## JUP Junction plakoglobin in Bos taurus

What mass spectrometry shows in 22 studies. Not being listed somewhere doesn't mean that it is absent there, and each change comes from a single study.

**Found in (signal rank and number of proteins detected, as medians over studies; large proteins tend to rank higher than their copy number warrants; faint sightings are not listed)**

* rumen epithelium | rank 38 of 3000 (1 study)
* cumulus cells | rank 220 of 2100 (1 study)
* blastocyst | rank 250 of 2200 (2 studies, 140 to 360)
* oocytes | rank 200 of 840 (1 study)
* embryo | rank 330 of 1700 (1 study)
* soft palate epithelial cells (Bos taurus with Foot-and-mouth disease virus) | rank 440 of 2400 (1 study)
* MDBK cells | rank 680 of 3100 (1 study)
* MDBK cells (Bos taurus with Caprine alphaherpesvirus 1) | rank 740 of 3100 (1 study)
* anterior pituitary | rank 820 of 3800 (1 study)
* kidney | rank 1100 of 5200 (1 study)
* arcuate nucleus | rank 1000 of 4300 (1 study)
* sperm | rank 970 of 2500 (1 study)
* peripheral blood lymphocytes | rank 870 of 1900 (1 study)
* submandibular gland | rank 1200 of 3100 (1 study)
* 4-6 cell embryo | rank 920 of 1600 (1 study)
* 8-12 cell embryo | rank 920 of 1600 (1 study)
* milk somatic cells | rank 980 of 1500 (1 study)
* myoblasts | rank 1900 of 4800 (1 study)
* testis | rank 2100 of 4400 (1 study)
* granulosa cells | rank 2600 of 4100 (1 study)

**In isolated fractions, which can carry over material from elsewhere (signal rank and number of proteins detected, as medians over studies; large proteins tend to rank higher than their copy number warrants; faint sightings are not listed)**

* lens cortex, insoluble fraction | rank 220 of 1200 (1 study)
* uterine fluid, extracellular vesicles | rank 340 of 2100 (1 study)

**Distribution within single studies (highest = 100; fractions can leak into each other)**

* blastocyst 100, 4-6 cell embryo 23, 8-12 cell embryo 11
* oviduct decellularized extracellular matrix 100, endometrium decellularized extracellular matrix 60, ovarian cortex decellularized extracellular matrix 21

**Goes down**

* small extracellular vesicles isolated by ultracentrifugation from foetal bovine serum | heat inactivation after EV depletion vs no heat inactivation | 2x (n=3)

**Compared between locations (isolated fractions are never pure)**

* Bos taurus decellularized extracellular matrix | endometrium vs oviduct | 1.7x lower (n=10)
* insoluble fraction of lens cortex fiber cells from bovine lenses | outer cortex region 2 vs inner cortex | 2x lower (n=4)